Bacteroides thetaiotaomicron BT_0585, Flavin reductase-like, FMN-binding

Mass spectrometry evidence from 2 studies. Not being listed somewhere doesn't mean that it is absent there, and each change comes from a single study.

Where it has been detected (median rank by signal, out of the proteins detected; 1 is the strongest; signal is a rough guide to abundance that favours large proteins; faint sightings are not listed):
  cultured cells — #570 of 2000 (2 studies, 450 to 680)

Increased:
  Bacteroides thetaiotaomicron VPI-5482 cultures in minimal medium; egg-white protein vs yeast protein as sole carbon source: 2.4x (n=4)
  whole cells of Bacteroides thetaiotaomicron VPI-5482; BT1221 (G6PDH) deletion vs wild type: 2.2x (n=6)
  whole cells of Bacteroides thetaiotaomicron VPI-5482; rokA (glucokinase) deletion vs wild type: 1.6x (n=5)

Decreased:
  whole cells of Bacteroides thetaiotaomicron VPI-5482; ppGpp0 in rokA deletion vs rokA deletion alone: 1.7x (n=5)